IQD2 Protein IQ-DOMAIN 2, Arabidopsis thaliana

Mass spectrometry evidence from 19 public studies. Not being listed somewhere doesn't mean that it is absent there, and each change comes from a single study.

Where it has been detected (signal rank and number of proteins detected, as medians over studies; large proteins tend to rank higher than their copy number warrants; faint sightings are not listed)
root: no. 2600 of 6600 (3 studies, 1500 to 3700)
seedling: no. 2400 of 4900 (6 studies, 2300 to 3900)
whole plant: no. 2600 of 5600 (4 studies, 940 to 4600)
leaf: no. 2300 of 4300 (1 study)
shoot: no. 3100 of 6000 (3 studies, 2400 to 4000)
seed: no. 3900 of 7800 (1 study)

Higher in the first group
roots of 11-day-old Arabidopsis thaliana seedlings | 10 mM KNO3 vs 1 mM KNO3, in Col-0 wild type | 1.6x (n=4)
shoots of Arabidopsis thaliana seedlings | 48 h phosphate resupply vs continued phosphate starvation | 2.3x (n=4)

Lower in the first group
Arabidopsis thaliana plants | nitrogen starvation vs control with nitrogen, in atg7 knockout | 2.8x (n=4)

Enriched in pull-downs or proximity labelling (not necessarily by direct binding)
anti-GFP pull-downs from leaves of adult Arabidopsis thaliana plants inoculated with Pseudomonas syringae pv. tomato DC3000 (HopZ1a) | YFP-RH3 pull-down vs untransformed control, Pst DC3000 (HopZ1a) inoculated | 2.9x (n=3)
streptavidin pull-downs from 10-day-old Arabidopsis thaliana seedlings | PININ-TurboID vs TurboID-YFP control | quantified only in PININ-TurboID (n=3)
streptavidin pull-downs from 5-day-old Arabidopsis thaliana whole seedlings | TurboID-YFP-LTI6b pull-down vs no-bait background control, in cesa3je5 | quantified only in je5 LTI6b bait (n=3)